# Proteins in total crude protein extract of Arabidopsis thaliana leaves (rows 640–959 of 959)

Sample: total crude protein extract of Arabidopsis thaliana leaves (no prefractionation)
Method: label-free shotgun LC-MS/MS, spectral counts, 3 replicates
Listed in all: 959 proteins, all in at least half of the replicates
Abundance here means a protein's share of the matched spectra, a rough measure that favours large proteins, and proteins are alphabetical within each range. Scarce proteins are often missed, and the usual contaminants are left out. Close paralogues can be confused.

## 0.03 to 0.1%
ACBP6 (Acyl-CoA-binding domain-containing protein 6); accD (Acetyl-coenzyme A carboxylase carboxyl transferase subunit beta, chloroplastic); ACLA-3 (ATP-citrate synthase alpha chain protein 3); ACLB-1/ACLB-2 (ATP-citrate synthase beta chain protein 1); ACO4 (1-aminocyclopropane-1-carboxylate oxidase 4); ACT2 (Actin-2); AILP1 (Aluminum induced protein with YGL and LRDR motifs); ALDH10A8 (Aminoaldehyde dehydrogenase ALDH10A8, chloroplastic); ALDH10A9 (Aminoaldehyde dehydrogenase ALDH10A9, peroxisomal); AOC4 (Allene oxide cyclase 4, chloroplastic); APP1 (Aminopeptidase P1); APP2 (Aminopeptidase P2); APXT (L-ascorbate peroxidase T, chloroplastic); ASNAP2 (Alpha-soluble NSF attachment protein 2); At1g01080 (RNA-binding (RRM/RBD/RNP motifs) family protein); At1g21680 (DPP6 N-terminal domain-like protein); At1g23130 (At1g23130/T26J12_10); At1g32220 (Uncharacterized protein At1g32220, chloroplastic); At1g33600 (Leucine-rich repeat (LRR) family protein); At1g52670 (Is a member of the PF); At1g56050 (Obg-like ATPase 1); At1g70570 (Anthranilate phosphoribosyltransferase); At2g21385 (Expressed protein).
At2g26340 (DUF7880 domain-containing protein); At2g30695 (peptidylprolyl isomerase); At2g35010 (Thioredoxin O1, mitochondrial); At3g02730 (Thioredoxin F1, chloroplastic); At3g16530 (Lectin-like protein At3g16530); At3g24170 (Glutathione reductase, cytosolic); At3g26720 (Alpha-mannosidase At3g26720); At3g49470 (Nascent polypeptide-associated complex subunit alpha-like protein 2); At3g63540 (Thylakoid lumenal 19 kDa protein, chloroplastic); At4g03200 (Catalytics); At4g18930 (Cyclic phosphodiesterase); At4g24930 (Thylakoid lumenal 17.9 kDa protein, chloroplastic); At4g29260 (Acid phosphatase-like protein); At4g29680 (Alkaline-phosphatase-like family protein); At4g33760 (Aspartate--tRNA ligase, chloroplastic/mitochondrial); At5g22580 (Stress-response A/B barrel domain-containing protein At5g22580); At5g27470 (Serine--tRNA ligase, cytoplasmic); At5g66090 (Cell wall integrity/stress response component); ATS1 (Glycerol-3-phosphate acyltransferase, chloroplastic); BCAT3 (Branched-chain-amino-acid aminotransferase 3, chloroplastic); BCAT4 (Methionine aminotransferase BCAT4); BCCP1 (Biotin carboxyl carrier protein of acetyl-CoA carboxylase 1, chloroplastic); BGAL6 (Beta-galactosidase 6).
BIG5 (Brefeldin A-inhibited guanine nucleotide-exchange protein 5); CAC3 (Acetyl-coenzyme A carboxylase carboxyl transferase subunit alpha, chloroplastic); CCT3 (T-complex protein 1 subunit gamma); CCT4 (T-complex protein 1 subunit delta); CGS1 (Cystathionine gamma-synthase 1, chloroplastic); CLPR2 (ATP-dependent Clp protease proteolytic subunit-related protein 2, chloroplastic); CP31B (RNA-binding protein CP31B, chloroplastic); CP33 (RNA-binding protein CP33, chloroplastic); CPN10-2 (10 kDa chaperonin 2, chloroplastic); CSD3 (Superoxide dismutase [Cu-Zn] 3); CYP18-3 (Peptidyl-prolyl cis-trans isomerase CYP18-3); CYP19-1 (Peptidyl-prolyl cis-trans isomerase CYP19-1); CYP97B3 (Cytochrome P450 97B3, chloroplastic); CYTC-1 (Cytochrome c-1); DAAT (D-amino-acid transaminase, chloroplastic); DAP1 (AT5g60160/f15l12_20); DCD (Bifunctional D-cysteine desulfhydrase/1-aminocyclopropane-1-carboxylate deaminase, mitochondrial); DDI1 (Ubiquitin family protein); DEP1 (Probable bifunctional methylthioribulose-1-phosphate dehydratase/enolase-phosphatase E1); DHAD (Dihydroxy-acid dehydratase, chloroplastic); EBM (Mannosylglycoprotein endo-beta-mannosidase); EDD1 (Glycine--tRNA ligase, chloroplastic/mitochondrial 2); EIF(ISO)4G1 (Eukaryotic translation initiation factor isoform 4G-1).
EMB1027 (Arginine--tRNA ligase, chloroplastic/mitochondrial); EMB2761 (Threonine--tRNA ligase, chloroplastic/mitochondrial 2); EMB2768 (Tyrosine--tRNA ligase, chloroplastic/mitochondrial); EMB3004 (Bifunctional 3-dehydroquinate dehydratase/shikimate dehydrogenase, chloroplastic); ERD10 (Dehydrin family protein); F24G16.250 (Nucleic acid-binding, OB-fold-like protein); FAH (Fumarylacetoacetase); FDH (Formate dehydrogenase, mitochondrial); FKBP19 (Peptidyl-prolyl cis-trans isomerase FKBP19, chloroplastic); FOLD2 (Bifunctional protein FolD 2); G6PD5 (Glucose-6-phosphate 1-dehydrogenase 5, cytoplasmic); GATB (Glutamyl-tRNA(Gln) amidotransferase subunit B, chloroplastic/mitochondrial); GDPDL4 (Glycerophosphodiester phosphodiesterase GDPDL4); GGP1 (Gamma-glutamyl peptidase 1); GGPPS1 (Heterodimeric geranylgeranyl pyrophosphate synthase large subunit 1, chloroplastic); GLN1-1 (Glutamine synthetase cytosolic isozyme 1-1); GLYR2 (Glyoxylate reductase 2); GPX6 (Probable phospholipid hydroperoxide glutathione peroxidase 6, mitochondrial); GRXS14 (Monothiol glutaredoxin-S14, chloroplastic); HBP1 (At1g17100); HCF101 (Fe-S cluster assembly factor HCF101, chloroplastic); IDH1 (Isocitrate dehydrogenase [NAD] regulatory subunit 1, mitochondrial); IF3-2 (Translation initiation factor IF3-2, chloroplastic).
IIL1 (3-isopropylmalate dehydratase large subunit, chloroplastic); IPP1 (Isopentenyl-diphosphate Delta-isomerase I, chloroplastic); ISS1 (Aromatic aminotransferase ISS1); LEA26 (At2g44060); LTA2 (Dihydrolipoyllysine-residue acetyltransferase component 4 of pyruvate dehydrogenase complex, chloroplastic); MLP423 (MLP-like protein 423); NAD-ME1 (NAD-dependent malic enzyme 1, mitochondrial); NAGK (Acetylglutamate kinase, chloroplastic); NDHV (At2g04039/At2g04039); NIA2 (Nitrate reductase [NADH] 2); NIT3 (Nitrilase 3); NMT3 (Phosphoethanolamine N-methyltransferase 3); NQR (ARP protein (REF)); NRS/ER (Bifunctional dTDP-4-dehydrorhamnose 3,5-epimerase/dTDP-4-dehydrorhamnose reductase); NSP4/NSP1 (Thiohydroximate-O-sulfate sulfur/sulfate-lyase (nitrile-forming) NSP4); NTF2B (Nuclear transport factor 2B); OVA2 (tRNA synthetase class I (I, L, M and V) family protein); OVA7 (Serine--tRNA ligase, chloroplastic/mitochondrial); OXP1 (5-oxoprolinase 1); PAG1 (Proteasome endopeptidase complex); PATL4 (Patellin-4); PBB1/PBB2 (Proteasome subunit beta type-7-A); PER12 (Peroxidase 12).
petA (Cytochrome f); petB (Cytochrome b6); PGD1 (6-phosphogluconate dehydrogenase, decarboxylating 1, chloroplastic); PGDH3 (D-3-phosphoglycerate dehydrogenase 3, chloroplastic); PGL3 (6-phosphogluconolactonase 3, chloroplastic); PK (Pyridoxal kinase); PRF2 (Profilin-2); PRXIIF (Peroxiredoxin-2F, mitochondrial); PSAE2 (Photosystem I reaction center subunit IV B, chloroplastic); PSAT1 (Phosphoserine aminotransferase 1, chloroplastic); PTAC17 (At1g80480); PU1 (Pullulanase 1, chloroplastic); PYD1 (Dihydropyrimidine dehydrogenase (NADP(+)), chloroplastic); RAF1.2 (Rubisco accumulation factor 1.2, chloroplastic); RGP2 (UDP-arabinopyranose mutase 2); RPL10A (Large ribosomal subunit protein uL16z); RPL22C (Large ribosomal subunit protein eL22y); RPL27C (Large ribosomal subunit protein eL27x); RPL30B (Large ribosomal subunit protein eL30y); RPN5A (26S proteasome non-ATPase regulatory subunit 12 homolog A); RPN6 (26S proteasome non-ATPase regulatory subunit 11 homolog); RPP2A (Large ribosomal subunit protein P2z); RPS13 (Small ribosomal subunit protein uS13c).
RPS18A (Small ribosomal subunit protein uS13z/uS13y/uS13x); rps2 (Small ribosomal subunit protein uS2c); RPS23B (Small ribosomal subunit protein uS12y); RPS25E (Small ribosomal subunit protein eS25w); RPT2B (26S proteasome regulatory subunit 4 homolog B); S-ACP-DES5 (Stearoyl-[acyl-carrier-protein] 9-desaturase 5, chloroplastic); SAL1 (3'(2'),5'-bisphosphate nucleotidase 1); SAP130A/SAP130B (Spliceosome-associated protein 130 A); SHM3 (Serine hydroxymethyltransferase 3, chloroplastic); SOT16 (Cytosolic sulfotransferase 16); SQD1 (UDP-sulfoquinovose synthase, chloroplastic); SSU1 (3-isopropylmalate dehydratase small subunit 1); STIC2 (Nucleoid-associated protein At2g24020, chloroplastic); T5P19_110 (GroES-like zinc-binding alcohol dehydrogenase family protein); THI1 (Thiamine thiazole synthase, chloroplastic); TRN1 (Transportin-1); TRR14 (At4g10300); U2A' (U2 small nuclear ribonucleoprotein A'); UGD3/UGD2 (UDP-glucose 6-dehydrogenase 3); UGD4 (UDP-glucose 6-dehydrogenase 4); UGT89C1 (Flavonol 7-O-rhamnosyltransferase); XTH7 (Probable xyloglucan endotransglucosylase/hydrolase protein 7); XYL1 (Alpha-xylosidase 1).

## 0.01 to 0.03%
4CLL7 (4-coumarate--CoA ligase-like 7); AAC1 (ADP,ATP carrier protein 1, mitochondrial); AAE7 (Acetate/butyrate--CoA ligase AAE7, peroxisomal); AARE (Acylamino-acid-releasing enzyme); ABCE2 (ABC transporter E family member 2); ABCI7 (Protein ABCI7, chloroplastic); ACR12 (ACT domain-containing protein ACR12); ACX3 (Acyl-coenzyme A oxidase 3, peroxisomal); ACX4 (Acyl-coenzyme A oxidase 4, peroxisomal); AHASS1 (Acetolactate synthase small subunit 1, chloroplastic); AMK2 (Adenosine monophosphate kinase); APG3 (Peptide chain release factor APG3, chloroplastic); ARF2-B/ARF1/ARF2-A (ADP-ribosylation factor 2-B); ASA2 (Anthranilate synthase alpha subunit 2, chloroplastic); ASE2 (Amidophosphoribosyltransferase 2, chloroplastic); At1g09130 (ATP-dependent Clp protease proteolytic subunit); At1g18270 (Ketose-bisphosphate aldolase class-II family protein); At1g21440 (At1g21440); At1g50380 (Prolyl oligopeptidase family protein); At1g54220 (Dihydrolipoyllysine-residue acetyltransferase component 3 of pyruvate dehydrogenase complex, mitochondrial); At1g57770 (FAD/NAD(P)-binding oxidoreductase family protein); At1g62780 (Dimethylallyl, adenosine tRNA methylthiotransferase); At1g72550 (Phenylalanine--tRNA ligase beta subunit, cytoplasmic); At2g34460 (Uncharacterized protein At2g34460, chloroplastic); At2g35830 (AT2G35830 protein); At2g40290 (Eukaryotic translation initiation factor 2 subunit alpha homolog); At3g02760 (Histidine--tRNA ligase, cytoplasmic); At3g61260 (Uncharacterized protein At3g61260); At4g02530 (Chloroplast thylakoid lumen protein); At4g14160 (Protein transport protein SEC23).
At4g15545 (Uncharacterized protein At4g15545); At4g18810 (NAD(P)-binding Rossmann-fold superfamily protein); At4g20830 (Berberine bridge enzyme-like 19); At4g36195 (Prolyl carboxypeptidase like protein); At5g05010 (Coatomer subunit delta); At5g08650 (Translation factor GUF1 homolog, chloroplastic); At5g13850/At3g12390 (Nascent polypeptide-associated complex subunit alpha-like protein 3); At5g17530 (Phosphoglucosamine mutase family protein); At5g48960 (HAD-superfamily hydrolase, subfamily IG, 5'-nucleotidase); At5g65840 (Thioredoxin superfamily protein); ATAB2 (Protein TAB2 homolog, chloroplastic); atpF (ATP synthase subunit b, chloroplastic); BGAL9 (Beta-galactosidase 9); BGLU44 (Beta-glucosidase 44); BSD2 (Protein BUNDLE SHEATH DEFECTIVE 2, chloroplastic); BXL7 (Probable beta-D-xylosidase 7); CAS (Calcium sensing receptor, chloroplastic); CAT1 (Catalase-1); CBSX3 (CBS domain-containing protein CBSX3, mitochondrial); CCT7 (T-complex protein 1 subunit eta); CDI (Nucleotide-diphospho-sugar transferases superfamily protein); CHC2/CHC1 (Clathrin heavy chain 2); CHL (Chloroplastic lipocalin); CHLD (Magnesium-chelatase subunit ChlD, chloroplastic); CLPP3 (ATP-dependent Clp protease proteolytic subunit 3, chloroplastic); CLPP4 (ATP-dependent Clp protease proteolytic subunit 4, chloroplastic); CLPT2 (ATP-dependent Clp protease ATP-binding subunit CLPT2, chloroplastic); CRR9 (At4g21445); CURT1B (Protein CURVATURE THYLAKOID 1B, chloroplastic); CYP26-2 (Peptidyl-prolyl cis-trans isomerase CYP26-2, chloroplastic).
CYSD2 (Bifunctional L-3-cyanoalanine synthase/cysteine synthase D2); CYT1 (Mannose-1-phosphate guanylyltransferase 1); DHDPS2/DHDPS1 (4-hydroxy-tetrahydrodipicolinate synthase 2, chloroplastic); DPE1 (4-alpha-glucanotransferase DPE1, chloroplastic/amyloplastic); DRG1 (Developmentally-regulated G-protein 1); EMB1144 (Chorismate synthase, chloroplastic); emb2734 (ARM repeat superfamily protein); EMB3003 (Dihydrolipoyllysine-residue acetyltransferase component 5 of pyruvate dehydrogenase complex, chloroplastic); F17A17.1 (Putative ribulose-1,5-bisphosphate carboxylase/oxygenase small subunit N-methyltransferase I); FAMT (Farnesoic acid carboxyl-O-methyltransferase); FSD2 (Superoxide dismutase [Fe] 2, chloroplastic); FTSZ1 (Cell division protein FtsZ homolog 1, chloroplastic); G6PD1 (Glucose-6-phosphate 1-dehydrogenase 1, chloroplastic); GET3B (ATPase GET3B); GSH2 (Glutathione synthetase, chloroplastic); GSTT1 (Glutathione S-transferase T1); GSTU16 (Glutathione S-transferase U16); H2B/At2g28720 (Histone H2B.6); HACL (2-hydroxyacyl-CoA lyase); HEME1 (Uroporphyrinogen decarboxylase 1, chloroplastic); HINT (HISTIDINE TRIAD NUCLEOTIDE-BINDING 2); HISN4 (Imidazole glycerol phosphate synthase hisHF, chloroplastic); IBI1 (Aspartate--tRNA ligase 2, cytoplasmic); IPP2 (Isopentenyl-diphosphate Delta-isomerase II, chloroplastic); ISPF (2-C-methyl-D-erythritol 2,4-cyclodiphosphate synthase, chloroplastic); KAT5/KAT1 (3-ketoacyl-CoA thiolase 5, peroxisomal); LACS4 (Long chain acyl-CoA synthetase 4); LSF2 (Phosphoglucan phosphatase LSF2, chloroplastic); LTPG1 (Non-specific lipid transfer protein GPI-anchored 1); MAM1 (Methylthioalkylmalate synthase 1, chloroplastic).
MED24.18 (Thioredoxin family protein); MFP2 (Peroxisomal fatty acid beta-oxidation multifunctional protein MFP2); MMN10.12 (Putative GTP-binding protein ara-3); MQD19.19 (Aluminum induced protein with YGL and LRDR motifs); MSD1 (Superoxide dismutase [Mn] 1, mitochondrial); NAP1;2 (Nucleosome assembly protein 1;2); NHO1 (Actin-like ATPase superfamily protein); NodGS (Nodulin/glutamine synthase-like protein); NRP1 (Nodulin-related protein 1); NUDT3 (Nudix hydrolase 3); OASC (Cysteine synthase, mitochondrial); PAB2 (Polyadenylate-binding protein 2); PAE1/PAE2 (Proteasome subunit alpha type-5-A); PAP13 (Probable plastid-lipid-associated protein 13, chloroplastic); PAT1 (Anthranilate phosphoribosyltransferase, chloroplastic); PBA1 (Proteasome subunit beta type-6); PDIL1-2 (Protein disulfide isomerase-like 1-2); PDS (15-cis-phytoene desaturase, chloroplastic/chromoplastic); PDX11 (Pyridoxal 5'-phosphate synthase subunit PDX1.1); petC (Cytochrome b6-f complex iron-sulfur subunit, chloroplastic); PGIC (Glucose-6-phosphate isomerase, cytosolic); PIP (Proline iminopeptidase); PNSL5 (Photosynthetic NDH subunit of lumenal location 5, chloroplastic); PSB33 (Rieske (2Fe-2S) domain-containing protein); psbB (Photosystem II CP47 reaction center protein); psbC (Photosystem II CP43 reaction center protein); psbE (Cytochrome b559 subunit alpha); PYR4 (Dihydroorotase, mitochondrial); RBP45C (Polyadenylate-binding protein RBP45C); RH6/RH12 (DEAD-box ATP-dependent RNA helicase 6).
RPL11B/RPL11A (Large ribosomal subunit protein uL5y/uL5x/uL5w); RPL17 (Large ribosomal subunit protein bL17c); RPL22B (Large ribosomal subunit protein eL22z); RPL24B/RPL24A (Large ribosomal subunit protein eL24y); RPL32B (Large ribosomal subunit protein eL32y); RPL34A/RPL34B (Large ribosomal subunit protein eL34z); RPN3A (26S proteasome non-ATPase regulatory subunit 3 homolog A); RPN7 (26S proteasome non-ATPase regulatory subunit 6 homolog); RPP3B (Large ribosomal subunit protein P3y); rps11 (Small ribosomal subunit protein uS11c); rps12-A (Small ribosomal subunit protein uS12cz/uS12cy); RPS14B (Small ribosomal subunit protein uS11y); RPS17D (Small ribosomal subunit protein eS17w); rps19 (Small ribosomal subunit protein uS19c); RPS20A (Small ribosomal subunit protein uS10z/uS10x); RPS26A/RPS26B (Small ribosomal subunit protein eS26y); RPS29A (Small ribosomal subunit protein uS14z/uS14y/uS14x); RPS3AB (Small ribosomal subunit protein eS1y); rps5 (Small ribosomal subunit protein uS5c); SBE2.2 (1,4-alpha-glucan-branching enzyme 2-2, chloroplastic/amyloplastic); SBP1 (Selenium-binding protein 1); SDH1-1/SDH1-2 (Succinate dehydrogenase [ubiquinone] flavoprotein subunit 1, mitochondrial); SEC31B (Protein transport protein SEC31 homolog B); SPS1 (Sucrose-phosphate synthase 1); STR4 (Rhodanese-like domain-containing protein 4, chloroplastic); SUS1/SUS2/SUS4/… (Sucrose synthase 1); SYCO (Cysteine--tRNA ligase, chloroplastic/mitochondrial); SYNO (Asparagine--tRNA ligase, chloroplastic/mitochondrial); TIF3B1 (Eukaryotic translation initiation factor 3 subunit B); TIR (Toll/interleukin-1 receptor-like protein).
TSB1/TSB2 (Tryptophan synthase beta chain 1, chloroplastic); TUBB4 (Tubulin beta-4 chain); TWN2 (Valine--tRNA ligase, mitochondrial 1); UGE1 (Bifunctional UDP-glucose 4-epimerase and UDP-xylose 4-epimerase 1); UGT72B1 (UDP-glycosyltransferase 72B1); UXS5/UXS6 (UDP-glucuronic acid decarboxylase 5); VEP1 (3-oxo-Delta(4,5)-steroid 5-beta-reductase); VHA-H (V-type proton ATPase subunit H); XK1 (D-ribulose kinase).